Title: GSTU28, Glutathione S-transferase U28 in Arabidopsis thaliana

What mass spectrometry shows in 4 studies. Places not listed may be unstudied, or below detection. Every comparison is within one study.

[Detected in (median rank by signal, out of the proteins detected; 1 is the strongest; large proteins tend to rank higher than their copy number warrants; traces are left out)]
- root; no. 3100 of 7600 (3 studies, 2500 to 5200)

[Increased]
- Arabidopsis thaliana Col-0 plants; nitrogen starvation vs control with nitrogen: quantified only in nitrogen starvation (n=4)
- Arabidopsis thaliana plants; nitrogen starvation vs control with nitrogen, in atg7 knockout: quantified only in atg7 N starvation (n=4)
- Arabidopsis thaliana plants; nitrogen starvation vs control with nitrogen, in atg8 nine-gene mutant: quantified only in atg8 N starvation (n=4)